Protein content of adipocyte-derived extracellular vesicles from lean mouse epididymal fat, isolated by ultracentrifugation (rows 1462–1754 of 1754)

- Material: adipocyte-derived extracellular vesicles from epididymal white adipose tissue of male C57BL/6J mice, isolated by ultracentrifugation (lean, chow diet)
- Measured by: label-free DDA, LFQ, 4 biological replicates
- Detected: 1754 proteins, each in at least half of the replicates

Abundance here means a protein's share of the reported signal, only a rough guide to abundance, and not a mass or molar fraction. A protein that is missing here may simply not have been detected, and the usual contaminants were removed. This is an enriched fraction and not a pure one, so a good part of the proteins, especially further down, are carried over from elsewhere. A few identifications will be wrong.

NADH dehydrogenase [ubiquinone] 1 beta subcomplex subunit 8, mitochondrial (Ndufb8): 12 ppm, detected in 2 of 4; Proline dehydrogenase 1, mitochondrial (Prodh): 12 ppm; Epididymis-specific alpha-mannosidase (Man2b2): 12 ppm, detected in 3 of 4; Atlastin-1 (Atl1): 12 ppm; Serine/arginine-rich splicing factor 7 (Srsf7): 12 ppm, detected in 3 of 4; ER membrane protein complex subunit 6 (Emc6): 12 ppm, detected in 2 of 4; Volume-regulated anion channel subunit LRRC8D (Lrrc8d): 12 ppm; Polypeptide N-acetylgalactosaminyltransferase 10 (Galnt10): 12 ppm; Delta-aminolevulinic acid dehydratase (Alad): 12 ppm; Phospholipid-transporting ATPase ABCA3 (Abca3): 12 ppm, detected in 3 of 4; Complement component C6 (C6): 11 ppm, detected in 3 of 4; Clustered mitochondria protein homolog (Cluh): 11 ppm, detected in 2 of 4; Microsomal triglyceride transfer protein large subunit (Mttp): 11 ppm, detected in 3 of 4; Ras-related protein Rab-1B (Rab1b): 11 ppm; Prolyl 4-hydroxylase subunit alpha-2 (P4ha2): 11 ppm, detected in 3 of 4; Tensin-2 (Tns2): 11 ppm, detected in 3 of 4.
A disintegrin and metalloproteinase with thrombospondin motifs 5 (Adamts5): 11 ppm, detected in 3 of 4; WD repeat-containing protein 26 (Wdr26): 11 ppm; Ribosome biogenesis protein WDR12 (Wdr12): 11 ppm, detected in 3 of 4; Myristoylated alanine-rich C-kinase substrate (Marcks): 11 ppm; Putative hydrolase DDAH2 (Ddah2): 11 ppm, detected in 2 of 4; von Willebrand factor A domain-containing protein 8 (Vwa8): 11 ppm; 28S rRNA (cytosine-C(5))-methyltransferase (Nop2): 11 ppm; Nascent polypeptide-associated complex subunit alpha (Naca): 11 ppm, detected in 3 of 4; Polyisoprenoid diphosphate/phosphate phosphohydrolase PLPP6 (Plpp6): 11 ppm, detected in 2 of 4; Pescadillo homolog (Pes1): 11 ppm; Phospholipid-transporting ATPase IH (Atp11a): 11 ppm, detected in 3 of 4; Signal peptidase complex subunit 3 (Spcs3): 11 ppm, detected in 2 of 4; Stress-induced-phosphoprotein 1 (Stip1): 11 ppm; Cytochrome P450 2B10 (Cyp2b10): 11 ppm, detected in 2 of 4; mRNA turnover protein 4 homolog (Mrto4): 11 ppm, detected in 2 of 4; Myb-binding protein 1A (Mybbp1a): 11 ppm, detected in 3 of 4.
Serine/arginine-rich splicing factor 6 (Srsf6/Srsf4): 11 ppm, detected in 2 of 4; N-acetylneuraminate (7)9-O-acetyltransferase (Casd1): 11 ppm, detected in 2 of 4; A-kinase anchor protein 12 (Akap12): 11 ppm, detected in 3 of 4; FAS-associated factor 2 (Faf2): 11 ppm, detected in 2 of 4; GrpE protein homolog 1, mitochondrial (Grpel1): 11 ppm, detected in 3 of 4; Solute carrier organic anion transporter family member 2A1 (Slco2a1): 11 ppm, detected in 2 of 4; Small ribosomal subunit protein uS11m (Mrps11): 11 ppm, detected in 2 of 4; RuvB-like 2 (Ruvbl2): 11 ppm; Endophilin-B2 (Sh3glb2): 10 ppm; Transmembrane protein 176B (Tmem176b): 10 ppm, detected in 3 of 4; Calpain-1 catalytic subunit (Capn1): 10 ppm, detected in 3 of 4; Inositol monophosphatase 1 (Impa1): 10 ppm, detected in 3 of 4; GRAM domain-containing protein 4 (Gramd4): 10 ppm, detected in 2 of 4; Prothrombin (F2): 10 ppm; Polypeptide N-acetylgalactosaminyltransferase 4 (Galnt4): 10 ppm, detected in 3 of 4; Ectonucleoside triphosphate diphosphohydrolase 6 (Entpd6): 10 ppm, detected in 3 of 4.
Integrin alpha-4 (Itga4): 10 ppm, detected in 3 of 4; Enoyl-CoA delta isomerase 2 (Eci2): 10 ppm, detected in 3 of 4; F-actin-capping protein subunit alpha-1 (Capza1): 10 ppm, detected in 3 of 4; Dehydrogenase/reductase SDR family member 1 (Dhrs1): 10 ppm, detected in 3 of 4; Pyruvate dehydrogenase E1 component subunit beta, mitochondrial (Pdhb): 10 ppm, detected in 2 of 4; Nitric oxide synthase 3 (Nos3): 10 ppm; 1,4-alpha-glucan-branching enzyme (Gbe1): 9.9 ppm; Mitochondrial import inner membrane translocase subunit Tim9 (Timm9): 9.9 ppm, detected in 2 of 4; Ras GTPase-activating-like protein IQGAP2 (Iqgap2): 9.9 ppm; 26S proteasome regulatory subunit 4 (Psmc1): 9.8 ppm, detected in 3 of 4; NADH-cytochrome b5 reductase 1 (Cyb5r1): 9.8 ppm, detected in 2 of 4; Tetraspanin-15 (Tspan15): 9.7 ppm, detected in 3 of 4; ADP-ribosylation factor-like protein 5A (Arl5a/Arl5b/Arl5c): 9.7 ppm, detected in 3 of 4; NADH dehydrogenase [ubiquinone] iron-sulfur protein 8, mitochondrial (Ndufs8): 9.7 ppm, detected in 2 of 4; Lysosomal alpha-glucosidase (Gaa): 9.7 ppm, detected in 3 of 4; Plectin (Plec): 9.6 ppm, detected in 2 of 4.
Ras-related protein Rap-2b (Rap2b): 9.6 ppm, detected in 2 of 4; Phosphatidate phosphatase LPIN1 (Lpin1): 9.6 ppm; Exostosin-2 (Ext2): 9.5 ppm, detected in 3 of 4; Sideroflexin-5 (Sfxn5): 9.5 ppm, detected in 3 of 4; Brain acid soluble protein 1 (Basp1): 9.5 ppm; Heat shock protein 75 kDa, mitochondrial (Trap1): 9.4 ppm, detected in 2 of 4; Syntaxin-binding protein 2 (Stxbp2): 9.4 ppm, detected in 3 of 4; Large ribosomal subunit protein mL44 (Mrpl44): 9.4 ppm, detected in 2 of 4; Xyloside xylosyltransferase 1 (Xxylt1): 9.2 ppm; Man(5)GlcNAc(2)-PP-dolichol translocation protein RFT1 (Rft1): 9.2 ppm; Carbohydrate sulfotransferase 14 (Chst14): 9.2 ppm, detected in 2 of 4; Large neutral amino acids transporter small subunit 1 (Slc7a5): 9.2 ppm, detected in 2 of 4; Desmin (Des): 9 ppm, detected in 2 of 4; Serine protease HTRA2, mitochondrial (Htra2): 9 ppm, detected in 3 of 4; Kin of IRRE-like protein 1 (Kirrel1): 9 ppm, detected in 2 of 4; Creatine kinase M-type (Ckm): 9 ppm, detected in 2 of 4.
Calcium uniporter protein, mitochondrial (Mcu): 8.9 ppm, detected in 3 of 4; NAD-capped RNA hydrolase NUDT12 (Nudt12): 8.9 ppm, detected in 3 of 4; Ig heavy chain V region AC38 205.12 (Ighv1-31): 8.7 ppm, detected in 2 of 4; Ras-related protein Rab-35 (Rab35): 8.7 ppm, detected in 2 of 4; Cell cycle control protein 50A (Tmem30a): 8.5 ppm, detected in 2 of 4; Lysophosphatidic acid phosphatase type 6 (Acp6): 8.5 ppm, detected in 2 of 4; Prolactin-induced protein (Sva): 8.5 ppm, detected in 2 of 4; Heterogeneous nuclear ribonucleoprotein H (Hnrnph1/Hnrnph2): 8.5 ppm, detected in 2 of 4; Protein O-glucosyltransferase 2 (Poglut2): 8.5 ppm, detected in 3 of 4; Rab GDP dissociation inhibitor alpha (Gdi1): 8.5 ppm, detected in 3 of 4; A disintegrin and metalloproteinase with thrombospondin motifs 1 (Adamts1): 8.4 ppm, detected in 3 of 4; Sorting nexin-5 (Snx5): 8.4 ppm, detected in 3 of 4; Ras-related GTP-binding protein A (Rraga/Rragb): 8.4 ppm; Leucine-rich PPR motif-containing protein, mitochondrial (Lrpprc): 8.3 ppm, detected in 3 of 4; Suppressor of tumorigenicity 7 protein (St7): 8.3 ppm, detected in 2 of 4; Probable ATP-dependent RNA helicase DDX6 (Ddx6): 8.2 ppm.
H(+)/Cl(-) exchange transporter 3 (Clcn3): 8.2 ppm; Fermitin family homolog 3 (Fermt3): 8 ppm; Coatomer subunit delta (Arcn1): 8 ppm; H(+)/Cl(-) exchange transporter 7 (Clcn7): 7.9 ppm, detected in 2 of 4; Trafficking protein particle complex subunit 1 (Trappc1): 7.9 ppm, detected in 2 of 4; Peroxisomal membrane protein 11B (Pex11b): 7.8 ppm, detected in 3 of 4; UDP-N-acetylglucosamine transferase subunit ALG14 (Alg14): 7.8 ppm, detected in 2 of 4; Leukemia inhibitory factor receptor (Lifr): 7.7 ppm, detected in 3 of 4; Peroxisomal membrane protein PEX16 (Pex16): 7.7 ppm; Catenin beta-1 (Ctnnb1): 7.7 ppm; Small ribosomal subunit protein mS25 (Mrps25): 7.7 ppm, detected in 3 of 4; Prostaglandin E synthase 2 (Ptges2): 7.6 ppm, detected in 2 of 4; Actin-related protein 2/3 complex subunit 5 (Arpc5): 7.6 ppm, detected in 2 of 4; Eukaryotic translation initiation factor 3 subunit E (Eif3e): 7.6 ppm; Mitochondrial fission factor (Mff): 7.6 ppm, detected in 3 of 4; Progranulin (Grn): 7.5 ppm, detected in 2 of 4.
Synaptojanin-2-binding protein (Synj2bp): 7.5 ppm, detected in 2 of 4; Protein APCDD1 (Apcdd1): 7.4 ppm, detected in 3 of 4; Electrogenic aspartate/glutamate antiporter SLC25A12, mitochondrial (Slc25a12): 7.4 ppm, detected in 3 of 4; Slit homolog 3 protein (Slit3): 7.4 ppm, detected in 2 of 4; Solute carrier family 2, facilitated glucose transporter member 1 (Slc2a1): 7.3 ppm; Ubiquitin-like protein 3 (Ubl3): 7.2 ppm, detected in 3 of 4; N-acetylglucosamine-1-phosphotransferase subunit gamma (Gnptg): 7.1 ppm, detected in 3 of 4; Coactosin-like protein (Cotl1): 7.1 ppm, detected in 2 of 4; Arylsulfatase A (Arsa): 7.1 ppm, detected in 2 of 4; Endoglin (Eng): 7 ppm, detected in 3 of 4; Leptin (Lep): 7 ppm, detected in 2 of 4; Vacuolar protein sorting-associated protein 29 (Vps29): 7 ppm, detected in 2 of 4; Kynurenine--oxoglutarate transaminase 3 (Kyat3): 6.9 ppm, detected in 3 of 4; Ubiquitin-associated domain-containing protein 2 (Ubac2): 6.9 ppm, detected in 3 of 4; Importin-7 (Ipo7): 6.9 ppm, detected in 3 of 4; Large ribosomal subunit protein mL37 (Mrpl37): 6.9 ppm.
Immunity-related GTPase family M protein 3 (Igtp): 6.9 ppm, detected in 2 of 4; Podocan (Podn): 6.8 ppm, detected in 3 of 4; Complement component C7 (C7): 6.7 ppm, detected in 2 of 4; Sortilin-related receptor (Sorl1): 6.7 ppm, detected in 3 of 4; Intercellular adhesion molecule 1 (Icam1): 6.6 ppm, detected in 2 of 4; Eukaryotic translation initiation factor 3 subunit M (Eif3m): 6.5 ppm, detected in 2 of 4; Volume-regulated anion channel subunit LRRC8C (Lrrc8c): 6.4 ppm, detected in 2 of 4; T-complex protein 1 subunit epsilon (Cct5): 6.4 ppm, detected in 2 of 4; Transmembrane and coiled-coil domains protein 1 (Tmcc1): 6.4 ppm, detected in 2 of 4; Serum amyloid A-1 protein (Saa1): 6.3 ppm, detected in 3 of 4; Large ribosomal subunit protein mL43 (Mrpl43): 6.3 ppm, detected in 2 of 4; Transmembrane protein 59 (Tmem59): 6.3 ppm, detected in 3 of 4; Ufm1-specific protease 2 (Ufsp2): 6.3 ppm, detected in 2 of 4; Acyl-coenzyme A thioesterase MBLAC2 (Mblac2): 6.2 ppm, detected in 2 of 4; Inositol 1,4,5-trisphosphate-gated calcium channel ITPR3 (Itpr3): 6.2 ppm, detected in 3 of 4; MICOS complex subunit Mic19 (Chchd3): 6.2 ppm, detected in 2 of 4.
Gamma-glutamyl hydrolase (Ggh): 6.1 ppm, detected in 2 of 4; Protein kinase C and casein kinase substrate in neurons protein 2 (Pacsin2): 6.1 ppm, detected in 2 of 4; Ras-related protein Rab-21 (Rab21): 6.1 ppm, detected in 2 of 4; Motile sperm domain-containing protein 2 (Mospd2): 6 ppm, detected in 2 of 4; Transgelin (Tagln): 6 ppm, detected in 2 of 4; Elongation factor 1-delta (Eef1d): 5.9 ppm, detected in 2 of 4; Poly(rC)-binding protein 1 (Pcbp1): 5.8 ppm, detected in 2 of 4; Peptidyl-glycine alpha-amidating monooxygenase (Pam): 5.8 ppm, detected in 2 of 4; Trans-1,2-dihydrobenzene-1,2-diol dehydrogenase (Dhdh): 5.8 ppm, detected in 2 of 4; Peroxisomal membrane protein PMP34 (Slc25a17): 5.7 ppm, detected in 3 of 4; Tumor susceptibility gene 101 protein (Tsg101): 5.7 ppm, detected in 3 of 4; Phosphorylase b kinase regulatory subunit beta (Phkb): 5.6 ppm, detected in 2 of 4; E3 ubiquitin-protein ligase MGRN1 (Mgrn1): 5.6 ppm, detected in 2 of 4; Adenylate cyclase type 6 (Adcy6): 5.6 ppm, detected in 2 of 4; Cysteine and glycine-rich protein 1 (Csrp1): 5.5 ppm, detected in 2 of 4; Phosphoglucomutase-1 (Pgm1): 5.5 ppm, detected in 2 of 4.
Mineralization regulator ANKH (Ankh): 5.5 ppm, detected in 3 of 4; Matrix remodeling-associated protein 8 (Mxra8): 5.4 ppm, detected in 2 of 4; Autotaxin (Enpp2): 5.4 ppm, detected in 2 of 4; Latexin (Lxn): 5.3 ppm, detected in 2 of 4; Eukaryotic translation initiation factor 3 subunit A (Eif3a): 5.3 ppm, detected in 2 of 4; Receptor-type tyrosine-protein phosphatase mu (Ptprm): 5.3 ppm, detected in 2 of 4; Glutathione reductase, mitochondrial (Gsr): 5.2 ppm, detected in 2 of 4; Xylosyltransferase 2 (Xylt2): 5.2 ppm, detected in 2 of 4; Integrin alpha-9 (Itga9): 5.1 ppm, detected in 2 of 4; Glucose-induced degradation protein 8 homolog (Gid8): 5.1 ppm, detected in 2 of 4; Glycogen phosphorylase, liver form (Pygl): 5.1 ppm, detected in 3 of 4; Citramalyl-CoA lyase, mitochondrial (Clybl): 5 ppm, detected in 2 of 4; CD109 antigen (Cd109): 5 ppm, detected in 3 of 4; Solute carrier family 12 member 6 (Slc12a6/Slc12a5): 4.9 ppm; Eukaryotic translation initiation factor 3 subunit K (Eif3k): 4.9 ppm, detected in 2 of 4; Signal transducer and activator of transcription 1 (Stat1): 4.9 ppm, detected in 2 of 4.
Ubiquitin-like modifier-activating enzyme 1 (Uba1): 4.9 ppm, detected in 2 of 4; Small ubiquitin-related modifier 2 (Sumo2/Sumo3): 4.9 ppm, detected in 3 of 4; DnaJ homolog subfamily C member 11 (Dnajc11): 4.9 ppm, detected in 2 of 4; BAR/IMD domain-containing adapter protein 2 (Baiap2): 4.8 ppm, detected in 3 of 4; Collagen alpha-1(I) chain (Col1a1): 4.8 ppm, detected in 2 of 4; Transportin-1 (Tnpo1/Tnpo2): 4.8 ppm, detected in 2 of 4; Peroxisomal membrane protein 11A (Pex11a): 4.8 ppm, detected in 2 of 4; Probable rRNA-processing protein EBP2 (Ebna1bp2): 4.8 ppm, detected in 3 of 4; Ribosome-binding protein 1 (Rrbp1): 4.8 ppm, detected in 2 of 4; Phospholipase ABHD3 (Abhd3): 4.8 ppm, detected in 2 of 4; Protein phosphatase 3 catalytic subunit alpha (Ppp3ca/Ppp3cb/Ppp3cc): 4.7 ppm, detected in 2 of 4; Signal transducer and activator of transcription 3 (Stat3): 4.6 ppm, detected in 2 of 4; N(4)-(beta-N-acetylglucosaminyl)-L-asparaginase (Aga): 4.6 ppm, detected in 2 of 4; Glutamine--tRNA ligase (Qars1): 4.5 ppm, detected in 2 of 4; Emopamil-binding protein-like (Ebpl): 4.5 ppm, detected in 2 of 4; Carboxylesterase 1C (Ces1c): 4.5 ppm, detected in 2 of 4.
Insulin-degrading enzyme (Ide): 4.5 ppm, detected in 2 of 4; Catenin alpha-1 (Ctnna1): 4.4 ppm, detected in 2 of 4; Glycoprotein endo-alpha-1,2-mannosidase (Manea): 4.4 ppm, detected in 2 of 4; Transaldolase (Taldo1): 4.3 ppm, detected in 2 of 4; Ribosomal L1 domain-containing protein 1 (Rsl1d1): 4.3 ppm, detected in 2 of 4; Carbonyl reductase [NADPH] 1 (Cbr1): 4.3 ppm, detected in 2 of 4; Metal transporter CNNM2 (Cnnm2): 4.3 ppm, detected in 2 of 4; Core histone macro-H2A.2 (Macroh2a2): 4.2 ppm, detected in 2 of 4; Very long chain fatty acid elongase 5 (Elovl5): 4.1 ppm, detected in 2 of 4; 4-trimethylaminobutyraldehyde dehydrogenase (Aldh9a1): 4.1 ppm, detected in 2 of 4; Plexin-D1 (Plxnd1): 4.1 ppm, detected in 2 of 4; RNA-splicing ligase RtcB homolog (Rtcb): 4.1 ppm, detected in 2 of 4; High mobility group protein B1 (Hmgb1): 3.9 ppm, detected in 2 of 4; Macrophage-expressed gene 1 protein (Mpeg1): 3.9 ppm, detected in 2 of 4; Tubulin--tyrosine ligase-like protein 12 (Ttll12): 3.9 ppm, detected in 3 of 4; Golgi resident protein GCP60 (Acbd3): 3.9 ppm, detected in 2 of 4.
Rab3 GTPase-activating protein catalytic subunit (Rab3gap1): 3.8 ppm, detected in 2 of 4; Lysosomal Pro-X carboxypeptidase (Prcp): 3.7 ppm, detected in 2 of 4; Trafficking protein particle complex subunit 13 (Trappc13): 3.7 ppm, detected in 2 of 4; Engulfment and cell motility protein 1 (Elmo1): 3.7 ppm, detected in 2 of 4; Dedicator of cytokinesis protein 1 (Dock1): 3.7 ppm, detected in 2 of 4; Dolichyl pyrophosphate Glc1Man9GlcNAc2 alpha-1,3-glucosyltransferase (Alg8): 3.6 ppm, detected in 2 of 4; Large ribosomal subunit protein mL39 (Mrpl39): 3.6 ppm, detected in 2 of 4; EF-hand domain-containing protein D2 (Efhd2/Efhd1): 3.5 ppm, detected in 2 of 4; Protein kinase C beta type (Prkcb): 3.5 ppm, detected in 2 of 4; Serine/arginine-rich splicing factor 1 (Srsf1): 3.5 ppm, detected in 2 of 4; Protrudin (Zfyve27): 3.5 ppm, detected in 2 of 4; von Willebrand factor (Vwf): 3.4 ppm, detected in 2 of 4; Ras GTPase-activating protein 3 (Rasa3): 3.4 ppm, detected in 2 of 4; ATP-dependent RNA helicase DDX3X (Ddx3x/D1Pas1/Ddx3y): 3.4 ppm, detected in 2 of 4; unspecific monooxygenase (Cyp2j9): 3.4 ppm, detected in 2 of 4; ATP-dependent RNA helicase A (Dhx9): 3.3 ppm, detected in 2 of 4.
Collagen alpha-2(I) chain (Col1a2): 3.3 ppm, detected in 2 of 4; Heparan-alpha-glucosaminide N-acetyltransferase (Hgsnat): 3.3 ppm, detected in 2 of 4; Vascular cell adhesion protein 1 (Vcam1): 3.3 ppm, detected in 2 of 4; Alpha-crystallin B chain (Cryab): 3.3 ppm, detected in 2 of 4; Tripartite motif-containing protein 14 (Trim14): 3.3 ppm, detected in 2 of 4; Ig kappa chain V-VI region NQ2-6.1 (Igkv4-55): 3.3 ppm, detected in 2 of 4; Sterol regulatory element-binding protein cleavage-activating protein (Scap): 3.2 ppm, detected in 3 of 4; Aminopeptidase B (Rnpep): 3.2 ppm, detected in 2 of 4; Histidine--tRNA ligase, cytoplasmic (Hars1): 3.2 ppm, detected in 2 of 4; Alpha-1-antitrypsin 1-6 (Serpina1f): 3.2 ppm, detected in 2 of 4; Phospholipase D2 (Pld2): 3.2 ppm; Guanylate-binding protein 2 (Gbp2): 3.2 ppm, detected in 2 of 4; alpha-1,2-Mannosidase (Man1c1): 3.2 ppm, detected in 2 of 4; Spermidine synthase (Srm): 3.2 ppm, detected in 2 of 4; Copine-8 (Cpne8/Cpne9/Cpne5): 3.2 ppm, detected in 2 of 4; Casein kinase I isoform alpha (Csnk1a1): 3.2 ppm, detected in 2 of 4.
Glycosyltransferase 8 domain-containing protein 1 (Glt8d1): 3.2 ppm, detected in 2 of 4; Tyrosine-protein phosphatase non-receptor type 9 (Ptpn9): 3.1 ppm, detected in 2 of 4; ATP-binding cassette sub-family C member 3 (Abcc3): 3.1 ppm, detected in 2 of 4; Cytoplasmic dynein 1 light intermediate chain 1 (Dync1li1): 3.1 ppm, detected in 2 of 4; Mitochondrial import inner membrane translocase subunit TIM44 (Timm44): 3.1 ppm, detected in 2 of 4; Cell surface hyaluronidase (Cemip2): 3 ppm, detected in 2 of 4; Phosphatidylinositol glycan anchor biosynthesis, class G (Pigg): 3 ppm, detected in 2 of 4; Endothelial cell-selective adhesion molecule (Esam): 3 ppm, detected in 2 of 4; Hypoxanthine-guanine phosphoribosyltransferase (Hprt1): 3 ppm, detected in 2 of 4; Trophoblast glycoprotein (Tpbg): 3 ppm, detected in 2 of 4; Transmembrane protein 131 (Tmem131): 2.9 ppm, detected in 2 of 4; Acetoacetyl-CoA synthetase (Aacs): 2.9 ppm, detected in 2 of 4; Nuclease EXOG, mitochondrial (Exog): 2.9 ppm, detected in 2 of 4; Leukotriene A-4 hydrolase (Lta4h): 2.9 ppm, detected in 2 of 4; Dopamine beta-hydroxylase (Dbh): 2.8 ppm, detected in 2 of 4; Thyroid hormone-inducible hepatic protein (Thrsp): 2.8 ppm, detected in 2 of 4.
UDP-N-acetylglucosamine transferase subunit ALG13 (Alg13): 2.8 ppm, detected in 2 of 4; Translocating chain-associated membrane protein 1 (Tram1): 2.7 ppm, detected in 2 of 4; Protein FAM234B (Fam234b): 2.7 ppm, detected in 2 of 4; Tumor protein p53-inducible protein 11 (Trp53i11): 2.7 ppm, detected in 2 of 4; Gamma-adducin (Add3): 2.7 ppm, detected in 2 of 4; WD repeat-containing protein 18 (Wdr18): 2.7 ppm, detected in 2 of 4; Protocadherin gamma-C3 (Pcdhgc3): 2.7 ppm, detected in 2 of 4; Small glutamine-rich tetratricopeptide repeat-containing protein alpha (Sgta): 2.7 ppm, detected in 2 of 4; Dol-P-Man:Man(5)GlcNAc(2)-PP-Dol alpha-1,3-mannosyltransferase (Alg3): 2.6 ppm, detected in 2 of 4; Queuosine 5'-phosphate N-glycosylase/hydrolase (QNG1): 2.6 ppm, detected in 2 of 4; Aspartate aminotransferase, cytoplasmic (Got1): 2.5 ppm, detected in 2 of 4; Isoaspartyl peptidase/L-asparaginase (Asrgl1): 2.5 ppm, detected in 2 of 4; Protein-L-histidine N-pros-methyltransferase (Mettl9): 2.5 ppm, detected in 2 of 4; Disintegrin and metalloproteinase domain-containing protein 7 (Adam7): 2.5 ppm, detected in 2 of 4; Proton-activated chloride channel (Pacc1): 2.5 ppm, detected in 2 of 4; Guided entry of tail-anchored proteins factor CAMLG (Camlg): 2.4 ppm, detected in 2 of 4.
Mitochondrial peptide methionine sulfoxide reductase (Msra): 2.4 ppm, detected in 2 of 4; 5-oxoprolinase (Oplah): 2.4 ppm, detected in 2 of 4; Rap1 GTPase-GDP dissociation stimulator 1 (Rap1gds1): 2.4 ppm, detected in 2 of 4; Proliferation-associated protein 2G4 (Pa2g4): 2.4 ppm, detected in 2 of 4; LHFPL tetraspan subfamily member 2 protein (Lhfpl2): 2.2 ppm, detected in 2 of 4; cAMP-dependent protein kinase type II-alpha regulatory subunit (Prkar2a): 2.2 ppm, detected in 2 of 4; Lon protease homolog, mitochondrial (Lonp1): 2.2 ppm, detected in 2 of 4; Pyrroline-5-carboxylate reductase 2 (Pycr2/Pycr1): 2.2 ppm, detected in 2 of 4; Stomatin-like protein 2, mitochondrial (Stoml2): 2.1 ppm, detected in 2 of 4; Splicing factor 3B subunit 3 (Sf3b3): 2 ppm, detected in 2 of 4; Heterogeneous nuclear ribonucleoprotein A0 (Hnrnpa0): 2 ppm, detected in 2 of 4; Mitochondrial adenyl nucleotide antiporter SLC25A23 (Slc25a23): 2 ppm, detected in 2 of 4; Omega-amidase NIT2 (Nit2): 1.9 ppm, detected in 2 of 4; Ataxin-10 (Atxn10): 1.9 ppm, detected in 2 of 4; SLIT-ROBO Rho GTPase-activating protein 2 (Srgap2): 1.9 ppm, detected in 2 of 4; Threonine synthase-like 2 (Thnsl2): 1.8 ppm, detected in 2 of 4.
CMP-N-acetylneuraminate-beta-galactosamide-alpha-2,3-sialyltransferase 4 (St3gal4): 1.6 ppm, detected in 2 of 4; Beta-galactosidase-1-like protein (Glb1l): 1.5 ppm, detected in 2 of 4; Lon protease homolog 2, peroxisomal (Lonp2): 1.5 ppm, detected in 2 of 4; Protein GOLM2 (Golm2): 1.4 ppm, detected in 2 of 4; 26S proteasome regulatory subunit 6A (Psmc3): 1.1 ppm, detected in 2 of 4.